Title: Macaca mulatta APEX1 – DNA repair nuclease/redox regulator APEX1

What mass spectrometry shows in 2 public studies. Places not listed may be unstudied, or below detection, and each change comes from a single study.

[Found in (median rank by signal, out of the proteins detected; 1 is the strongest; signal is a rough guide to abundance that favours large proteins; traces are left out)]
  thymus | #740 of 6800 (1 study)
  fallopian tube | #880 of 6400 (1 study)
  ovary | #740 of 4400 (1 study)
  pituitary gland | #950 of 7200 (1 study)
  adrenal gland | #1000 of 7100 (1 study)
  cecum | #970 of 6500 (1 study)
  uterus | #850 of 4800 (1 study)
  duodenum | #1100 of 5900 (1 study)
  stomach | #1200 of 6600 (1 study)
  kidney | #1200 of 5900 (1 study)
  spleen | #1300 of 6400 (1 study)
  pancreas | #1300 of 5300 (1 study)
  lung | #1500 of 6200 (1 study)
  skin of back | #1400 of 5300 (1 study)
  thyroid gland | #1400 of 5000 (1 study)
  superior temporal gyrus | #1500 of 6000 (1 study)
  facial skin | #1200 of 3400 (1 study)
  primary visual cortex | #730 of 1200 (1 study)
  hippocampus | #1700 of 5800 (1 study)
  supramarginal gyrus | #1900 of 6200 (1 study)
  hypothalamus | #1900 of 6100 (1 study)
  ileocecum | #1800 of 5300 (1 study)
  liver | #2000 of 4900 (1 study)
  frontal pole | #2200 of 6000 (1 study)
  carotid artery | #1900 of 4500 (1 study)
  femoral vein | #2100 of 3300 (1 study)
  aortic arch | #2600 of 4800 (1 study)